Title: Winged helix repair factor 1 (Whr1), Mus musculus [Q9JHN8]

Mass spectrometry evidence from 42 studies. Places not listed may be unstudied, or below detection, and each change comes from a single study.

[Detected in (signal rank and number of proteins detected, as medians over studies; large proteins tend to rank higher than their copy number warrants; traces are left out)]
* naive CD4+ T cells	rank 2400 of 4500 (1 study)
* bone marrow monocytes	rank 2400 of 4100 (1 study)
* activated CD4+ T cells	rank 2600 of 4400 (1 study)
* fetal liver HSPCs	rank 2600 of 3800 (1 study)
* spleen B cells	rank 3300 of 5900 (2 studies, 3100 to 3600)
* activated B cells	rank 3900 of 7800 (2 studies)
* B cells	rank 3500 of 6000 (1 study)
* peritoneal macrophages	rank 3800 of 6800 (1 study)
* splenic red pulp macrophages	rank 3600 of 6400 (1 study)
* CD4+ T cells	rank 3900 of 7200 (2 studies, 3600 to 4100)
* glomeruli	rank 4600 of 9700 (1 study)
* glomerulus	rank 3800 of 6300 (1 study)
* microglia	rank 4100 of 7200 (4 studies, 2500 to 5700)
* marginal zone B cells	rank 3400 of 4900 (1 study)
* splenic marginal zone B cells	rank 3400 of 4900 (1 study)
* CD8+ T cells	rank 4200 of 7100 (5 studies, 2900 to 5400)
* spinal cord stem cell cultures	rank 4400 of 7700 (1 study)
* T cells	rank 3900 of 6100 (1 study)
* bone marrow-derived macrophages	rank 4300 of 7200 (2 studies)
* brain endothelial cells	rank 4400 of 7200 (1 study)
* cultured microglia	rank 4500 of 7000 (1 study)
* thymus	rank 4700 of 7900 (2 studies, 4500 to 4900)
* kidney glomerulus	rank 5100 of 8800 (1 study)
* cytotoxic T cells	rank 4500 of 6800 (2 studies, 4400 to 4600)
* spinal cord macrophages	rank 5000 of 8400 (1 study)
* lung	rank 4900 of 7900 (4 studies, 3600 to 6000)
* spleen	rank 5800 of 8600 (3 studies, 4600 to 6000)
* kidney	rank 6900 of 11000 (1 study)

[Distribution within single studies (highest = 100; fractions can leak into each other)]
* microglia 100, cultured microglia 22, BV-2 cells 1

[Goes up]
* Usp30 knockout vs wild type, both restimulated with anti-CD3 for 4.5 h plus cycloheximide [in vitro activated cytotoxic T lymphocytes from mouse, maintained in IL-2]: 3.2x (n=4)
* 6-AN/Cys@ZIF-8 (24 h) vs untreated [mouse Hepa1-6 hepatoma cells]: 2.1x (n=4)
* LPS (24 h) vs untreated, in MARCKS knockout cells [immortalized mouse macrophages with CRISPR MARCKS knockout]: 1.9x (n=3)
* NPLC0393 vs no NPLC0393, both with CCl4 [liver of male C57BL/6 mice]: 1.5x (n=3)
* IgE and IL-33 vs untreated [cultured primary mouse mast cells]: 2.2x (n=4)
* IL-4 and IL-33 vs untreated [cultured primary mouse mast cells]: 1.6x (n=4)
* zygotene vs leptotene spermatocytes [sorted male germ cells from mouse testis]: 2.4x (n=3)

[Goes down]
* LPS + IL-4 stimulation vs naive [primary B cells from mouse lymph nodes, activated in culture]: 2.8x (n=3)
* anti-CD40 + IL-4 (40 h) vs naive [B cells purified from lymph nodes of adult C57BL/6 mice]: 1.7x (n=3)
* anti-IgM (40 h) vs naive [B cells purified from lymph nodes of adult C57BL/6 mice]: 2.5x (n=3)
* anti-IgM + anti-CD40 (40 h) vs naive [B cells purified from lymph nodes of adult C57BL/6 mice]: 2.3x (n=3)
* anti-IgM + anti-CD40 + IL-4 (40 h) vs naive [B cells purified from lymph nodes of adult C57BL/6 mice]: 2x (n=3)
* anti-IgM + IL-4 (40 h) vs naive [B cells purified from lymph nodes of adult C57BL/6 mice]: 2.5x (n=3)
* Compound 27 Elovl1 inhibitor (7 days) vs vehicle [membrane fraction of bone marrow cells from INR leukemic mice co-cultured with bone marrow endothelial cells]: 2.3x (n=3)
* CD3/CD28 stimulation for 48 h vs not stimulated, Foxk1 knockout [CD8+ T cells from wild-type mice]: 2.2x (n=4)
* round spermatids vs late diplotene spermatocytes [sorted male germ cells from mouse testis]: 1.7x (n=3)